Peptidyl-prolyl cis-trans isomerase (PPIB) in Macaca mulatta

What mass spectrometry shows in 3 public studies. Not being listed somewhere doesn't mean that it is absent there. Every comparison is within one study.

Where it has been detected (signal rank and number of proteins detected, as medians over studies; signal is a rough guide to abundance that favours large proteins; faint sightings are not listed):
- pituitary gland: rank 63 of 7200 (1 study)
- thyroid gland: rank 67 of 5000 (1 study)
- stomach: rank 91 of 6600 (1 study)
- adrenal gland: rank 110 of 7100 (1 study)
- pancreas: rank 110 of 5300 (1 study)
- duodenum: rank 120 of 5900 (1 study)
- seminal plasma: rank 64 of 1600 (1 study)
- ovary: rank 120 of 4400 (1 study)
- cecum: rank 140 of 6500 (1 study)
- liver: rank 130 of 4900 (1 study)
- spleen: rank 180 of 6400 (1 study)
- fallopian tube: rank 180 of 6400 (1 study)
- uterus: rank 160 of 4800 (1 study)
- ileocecum: rank 200 of 5300 (1 study)
- lung: rank 250 of 6200 (1 study)
- facial skin: rank 230 of 3400 (1 study)
- thymus: rank 340 of 6800 (1 study)
- aortic arch: rank 280 of 4800 (1 study)
- femoral artery: rank 250 of 3500 (1 study)
- carotid artery: rank 290 of 4500 (1 study)
- kidney: rank 470 of 5900 (1 study)
- hypothalamus: rank 500 of 6100 (1 study)
- frontal pole: rank 620 of 6000 (1 study)
- skin of back: rank 630 of 5300 (1 study)
- superior temporal gyrus: rank 700 of 6000 (1 study)
- hippocampus: rank 720 of 5800 (1 study)
- heart: rank 580 of 3300 (1 study)
- supramarginal gyrus: rank 910 of 6200 (1 study)
- femoral vein: rank 730 of 3300 (1 study)
- skeletal muscle: rank 850 of 2000 (1 study)
- entorhinal cortex: rank 700 of 1300 (1 study)
- primary visual cortex: rank 700 of 1200 (1 study)
- dorsolateral prefrontal cortex: rank 690 of 1100 (1 study)